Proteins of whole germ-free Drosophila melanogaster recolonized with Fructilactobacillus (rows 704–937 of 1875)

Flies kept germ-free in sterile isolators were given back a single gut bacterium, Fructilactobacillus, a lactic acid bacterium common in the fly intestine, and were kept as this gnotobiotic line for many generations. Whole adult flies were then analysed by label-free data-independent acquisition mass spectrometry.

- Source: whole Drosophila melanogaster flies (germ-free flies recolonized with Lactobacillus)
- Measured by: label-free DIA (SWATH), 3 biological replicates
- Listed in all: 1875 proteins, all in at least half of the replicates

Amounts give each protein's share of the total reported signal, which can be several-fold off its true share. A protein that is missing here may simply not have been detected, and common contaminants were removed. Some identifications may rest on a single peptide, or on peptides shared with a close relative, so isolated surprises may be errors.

gene	protein name	share (ppm)	found in
shrb	Charged multivesicular body protein 4	130	3/3
Dmel\CG43788	Uncharacterized protein	130	3/3
Adss	Adenylosuccinate synthetase	130	3/3
for	cGMP-dependent protein kinase, isozyme 2 forms cD4/T1/T3A/T3B	130	3/3
Hmu	Adipocyte plasma membrane-associated protein Hemomucin	130	3/3
mt:ND1	NADH-ubiquinone oxidoreductase chain 1	130	3/3
Asph	TPR_REGION domain-containing protein	130	3/3
Ggamma1	Guanine nucleotide-binding protein subunit gamma-1	130	3/3
Hsc70Cb	Hsc70Cb, isoform G	130	3/3
Ldsdh1	Short-chain dehydrogenase/reductase 3	130	3/3
TotC	Protein Turandot C	130	3/3
Aralar	Electrogenic aspartate/glutamate antiporter Aralar, mitochondrial	130	3/3
Fdx2	Adrenodoxin-like protein 2, mitochondrial	130	3/3
Sfp78E	Seminal fluid protein 78E, isoform B	130	3/3
CLIP-190	Restin homolog	130	3/3
CCT3	T-complex protein 1 subunit gamma	120	3/3
CCT7	T-complex protein 1 subunit eta	120	3/3
yps	CSD domain-containing protein	120	3/3
BEST:CK00496	Peptidase_M24 domain-containing protein	120	3/3
NTPase	NTPase, isoform F	120	3/3
Dmel\CG17560	Fatty acyl-CoA reductase	120	3/3
CaMKII	Calcium/calmodulin-dependent protein kinase type II alpha chain	120	3/3
eIF3j	Eukaryotic translation initiation factor 3 subunit J	120	3/3
Scot	Succinyl-CoA:3-ketoacid-coenzyme A transferase, mitochondrial	120	3/3
Dmel\CG1902	CRAL_TRIO_N domain-containing protein	120	3/3
Prosbeta4	Proteasome subunit beta	120	3/3
Sply	Sphingosine-1-phosphate lyase	120	3/3
Dmel\CG5590	SCP2 domain-containing protein	120	3/3
wdb	Widerborst, isoform H	120	3/3
zip	Myosin heavy chain, non-muscle	120	3/3
Dhc64C	Dynein heavy chain, cytoplasmic	120	3/3
CG8154	ZM domain-containing protein	120	3/3
Mecr	Enoyl-[acyl-carrier-protein] reductase, mitochondrial	120	3/3
Ldh	L-lactate dehydrogenase	120	3/3
kst	Karst, isoform E	120	3/3
eIF2alpha	Eukaryotic translation initiation factor 2 subunit 1	120	3/3
Cyp6d5	Probable cytochrome P450 6d5	120	3/3
Prps	Ribose-phosphate diphosphokinase	120	3/3
Agpat3	PlsC domain-containing protein	120	3/3
lectin-30A	C-type lectin domain-containing protein	120	3/3
eIF3g1	Eukaryotic translation initiation factor 3 subunit G-1	120	3/3
Nipped-B	Nipped-B protein	120	3/3
Mical	[F-actin]-monooxygenase Mical	120	3/3
Fmr1	Fragile X messenger ribonucleoprotein 1 homolog	120	3/3
vir-1	FI07211p	110	2/3
Dmel\CG17597	propanoyl-CoA C-acyltransferase	110	3/3
tzn	Lactamase_B domain-containing protein	110	3/3
Kdm2	JmjC domain-containing histone demethylation protein 1	110	3/3
Rab3	Ras-related protein Rab-3	110	2/3
dlg1	Disks large 1 tumor suppressor protein	110	3/3
Top3alpha	DNA topoisomerase 3-alpha	110	3/3
Pfas	Phosphoribosylformylglycinamidine synthase	110	3/3
GstT4	GH16740p	110	3/3
Grx4	Glutaredoxin domain-containing protein	110	3/3
Gad1	Glutamate decarboxylase	110	3/3
PpD5	Serine/threonine-protein phosphatase	110	3/3
CngB	Cyclic nucleotide-binding domain-containing protein	110	3/3
Fkbp14	Peptidylprolyl isomerase	110	3/3
nudC	Nuclear migration protein nudC	110	3/3
TppII	Tripeptidyl-peptidase 2	110	3/3
Pp1-87B	Serine/threonine-protein phosphatase alpha-2 isoform	110	3/3
Usp32	Ubiquitin carboxyl-terminal hydrolase 32	110	3/3
Nrg	Neuroglian	110	3/3
Gbeta13F	Guanine nucleotide-binding protein subunit beta-1	110	3/3
POLDIP2	ApaG domain-containing protein	110	3/3
Pka-R2	cAMP-dependent protein kinase type II regulatory subunit	110	3/3
deltaCOP	Coatomer subunit delta	110	3/3
Ahcy	Adenosylhomocysteinase	110	3/3
HIPP1	FI23914p1	110	3/3
SP	Accessory gland-specific peptide 70A	110	3/3
Cyp4e2	Cytochrome P450 4e2	110	3/3
AK-3	Arginine kinase	110	3/3
bdl	Protein borderless	110	3/3
Ide	Insulin-degrading enzyme	110	3/3
Gpdh3	Glycerol-3-phosphate dehydrogenase	110	3/3
Dmel\CG3566	Cytochrome b5 heme-binding domain-containing protein	110	3/3
dod	Putative peptidyl-prolyl cis-trans isomerase dodo	110	3/3
Bacc	Bacchus	110	3/3
Rpt2	26S proteasome regulatory subunit 4	110	3/3
mAcon2	Aconitate hydratase, mitochondrial	110	3/3
Hibadh	3-hydroxyisobutyrate dehydrogenase, mitochondrial	110	3/3
Tsp42Ei	Tetraspanin	110	2/3
sqd	RNA-binding protein squid	100	3/3
Prosalpha4	Proteasome subunit alpha type-7-1	100	3/3
yellow-b	Protein yellow	100	3/3
Ndg	Nidogen	100	3/3
eIF4G1	Eukaryotic translation initiation factor 4G1, isoform B	100	3/3
QIL1	MICOS complex subunit MIC13 homolog QIL1	100	3/3
Pfdn2	Probable prefoldin subunit 2	100	3/3
cdm	Importin-13	100	3/3
RpL23	Large ribosomal subunit protein uL14	100	3/3
Dmel\CG2915	Zinc carboxypeptidase A 1	100	3/3
Dmel\CG9360	RH17287p	100	3/3
Hacd1	Very-long-chain (3R)-3-hydroxyacyl-CoA dehydratase	100	3/3
bai	Transmembrane emp24 domain-containing protein bai	100	3/3
Amy-p	Alpha-amylase A	100	3/3
eIF4B	RRM domain-containing protein	100	3/3
Cpr49Aa	Cuticular protein 49Aa	100	3/3
atl	Atlastin	100	3/3
Dmel\CG4592	Enoyl-CoA delta isomerase 1, mitochondrial	100	3/3
lectin-46Ca	C-type lectin domain-containing protein	100	3/3
CG13657	CHK domain-containing protein	100	3/3
Slik	Protein kinase domain-containing protein	100	3/3
Vinc	Vinculin	99	3/3
Ubqn	Ubiquilin-like protein	99	3/3
ND-B8	Complex I-B8	99	3/3
Dmel\CG31198	Aminopeptidase	99	3/3
CHOp24	GOLD domain-containing protein	99	3/3
Rpn1	26S proteasome non-ATPase regulatory subunit 2	99	3/3
Treh	Trehalase	98	3/3
Akap200	A-kinase anchor protein 200	98	3/3
Sfp35C	RT04067p	97	3/3
Tsp	Thrombospondin, isoform A	97	3/3
Sfxn2	Sideroflexin-2	97	3/3
RpL10	Large ribosomal subunit protein uL16	97	3/3
Gnmt	Glycine N-methyltransferase	97	3/3
Ask1	Protein kinase domain-containing protein	96	3/3
Ant2	ADP/ATP translocase	96	3/3
ND-MWFE	Complex I-MWFE	96	3/3
Dmel\CG1674	Uncharacterized protein, isoform L	95	3/3
Dmel\CG34295	Peptidase S1 domain-containing protein	95	3/3
pix	Protein Pixie	95	2/3
RpS21	Small ribosomal subunit protein eS21	95	3/3
Dmel\CG6180	GH25425p	95	3/3
bs30c03.y1	FI13205p	95	2/3
Crys	Crystallin, isoform A	94	3/3
Chchd3	Coiled-coil-helix-coiled-coil-helix domain containing 3	94	3/3
Marc	MOSC domain-containing protein	94	3/3
Sgt	TPR_REGION domain-containing protein	94	3/3
futsch	Microtubule-associated protein futsch	94	3/3
bsf	Bicoid stability factor	93	3/3
Rab2	Ras-related protein Rab-2	93	3/3
CT19744	Aldedh domain-containing protein	93	3/3
Dmel\CG8768	GH17516p	92	3/3
GstT1	Glutathione S transferase T1	92	3/3
CtsB	Pept_C1 domain-containing protein	91	3/3
grsm	CYTOSOL_AP domain-containing protein	91	3/3
CanB2	Calcineurin subunit B type 2	91	3/3
eIF4E1	Eukaryotic translation initiation factor 4E1	90	3/3
Dmel\CG12990	NRF domain-containing protein	90	3/3
Map205	205 kDa microtubule-associated protein	90	3/3
Dmel\CG11857	Uncharacterized protein, isoform C	90	3/3
eIF3c	Eukaryotic translation initiation factor 3 subunit C	90	3/3
alphaSnap	Alpha-soluble NSF attachment protein	90	3/3
Rpn6	26S proteasome non-ATPase regulatory subunit 11	89	3/3
Cpr67B	Cuticular protein 67B	89	3/3
Dmel\CG9961	Phosphoglycerate kinase	89	3/3
FOHSDR	GH01837p	89	3/3
Dip-B	CYTOSOL_AP domain-containing protein	88	3/3
Arc42	Short-chain specific acyl-CoA dehydrogenase, mitochondrial	88	3/3
Dmel\CG34034	Uncharacterized protein	87	3/3
Rad23	UV excision repair protein RAD23	87	3/3
Dmel\CG9391	Inositol-1-monophosphatase	86	3/3
CT14230	DUF753 domain-containing protein	86	3/3
Agxt	Alanine--glyoxylate aminotransferase	86	3/3
rush	Pleckstrin homology domain-containing family F member 1 homolog	86	3/3
GstE1	GH14654p	85	3/3
Nrx-IV	Neurexin-4	84	3/3
Rpn5	PCI domain-containing protein	84	3/3
Fit1	Unc-112-related protein	84	3/3
Ubc10	Ubiquitin-conjugating enzyme E2-18 kDa	84	3/3
AMPdeam	AMP deaminase	84	3/3
trol	Terribly reduced optic lobes, isoform AT	84	3/3
Rfk	Putative riboflavin kinase	84	3/3
CG42286	Uncharacterized protein, isoform E	84	3/3
twr	Signal peptidase complex catalytic subunit SEC11	83	3/3
Cyp6w1	Probable cytochrome P450 6w1	83	3/3
Gel	Gelsolin	83	3/3
Dmel\CG11151	SCP2 domain-containing protein	83	3/3
Vha13	V-type proton ATPase subunit G	83	3/3
Hpd	4-hydroxyphenylpyruvate dioxygenase	83	3/3
SecS	O-phosphoseryl-tRNA(Sec) selenium transferase	82	3/3
RpL29	Large ribosomal subunit protein eL29	82	3/3
PolE2	DNA polymerase epsilon subunit 2	82	3/3
ND-AGGG	GEO11417p1	82	3/3
Sap-r	BcDNA.GH08312	82	3/3
Pka-R1	cAMP-dependent protein kinase type I regulatory subunit	82	3/3
Cpr65Au	Cuticular protein 65Au, isoform A	81	2/3
Dmel\CG5618	LP10922p	81	3/3
Dmel\CG2064	NADP-retinol dehydrogenase	81	3/3
anon-WO02059370.13	Carboxypeptidase	80	3/3
Pep	Zinc finger protein on ecdysone puffs	80	3/3
ninaC	Neither inactivation nor afterpotential protein C	79	3/3
DNaseII	Deoxyribonuclease II	79	3/3
Mfe2	Peroxisomal multifunctional enzyme type 2	79	3/3
Dmel\CG9577	Delta(3,5)-Delta(2,4)-dienoyl-CoA isomerase, mitochondrial	79	3/3
Dmel\CG4598	Enoyl-CoA delta isomerase 1, mitochondrial	79	3/3
ACSL1	Long-chain-fatty-acid--CoA ligase	79	3/3
VhaAC39-1	V-type proton ATPase subunit d 1	79	3/3
Dmel\CG7675	Uncharacterized protein, isoform B	78	3/3
Snx1	PX domain-containing protein	78	3/3
Obp56f	IP02289p	77	3/3
Dmel\CG10911	DUF725 domain-containing protein	77	3/3
CG9416-PA	Peptidase_M28 domain-containing protein	77	3/3
Lsd-1	Lipid storage droplets surface-binding protein 1	77	3/3
Rap1	Ras-related protein Rap1	77	3/3
Dmel\CG3270	DAO domain-containing protein	77	3/3
AFG3L2	AAA domain-containing protein	77	3/3
mt:ND3	NADH-ubiquinone oxidoreductase chain 3	76	3/3
prtp	Thioredoxin domain-containing protein 5 homolog	76	3/3
mge	Mitochondrial import receptor subunit TOM22 homolog	76	3/3
Ppox	Protoporphyrinogen oxidase	75	3/3
ND-B14.5B	NADH dehydrogenase [ubiquinone] 1 subunit C2	75	3/3
Ost48	Dolichyl-diphosphooligosaccharide--protein glycosyltransferase 48 kDa subunit	75	3/3
TotA	Protein Turandot A	75	3/3
Fatp1	AMP-binding domain-containing protein	74	3/3
Mccc1	GM14617p	74	3/3
AsnRS	Asparagine--tRNA ligase	74	3/3
Dmel\CG5044	3-hydroxyisobutyryl-CoA hydrolase, mitochondrial	74	3/3
Dap160	Dynamin associated protein 160, isoform D	73	3/3
Hn	Protein henna	73	3/3
Dmel\CG30395	Uncharacterized protein	73	3/3
TpnC47D/TpnC73F	Troponin C, isoform 2	73	3/3
Dmel\CG10505	Uncharacterized protein	73	3/3
NEST:bs26d12	GEO10306p1	72	3/3
CG8446-RE	FI15274p1	72	3/3
speck	Arylalkylamine N-acetyltransferase 1	72	3/3
pont	RuvB-like helicase 1	72	3/3
Dmel\CG4752	FI03324p	72	3/3
Dmel\CG9150	Uncharacterized protein	71	3/3
Droj2	DnaJ-like-2, isoform A	71	3/3
cg10407	Juvenile hormone binding protein 5, isoform C	71	3/3
Trp1	Translocation protein SEC62	71	3/3
RpL10Ab	Large ribosomal subunit protein uL1	71	3/3
Rab32	Rab32, isoform B	71	3/3
Dmel\CG3534	Xylulose kinase	71	3/3
Rpn2	26S proteasome non-ATPase regulatory subunit 1	71	3/3
eIF2gamma	Eukaryotic translation initiation factor 2 subunit 3	71	3/3
ND-ACP	Acyl carrier protein, mitochondrial	70	3/3
BcDNA:RE30174	4HBT domain-containing protein	70	3/3
CG33291	Uncharacterized protein, isoform C	70	2/3
Dmel\CG12321	Proteasome assembly chaperone 2	70	3/3
Esyt2	Extended synaptotagmin-like protein 2, isoform C	69	3/3
Dmel\CG1440	Bleomycin hydrolase	69	3/3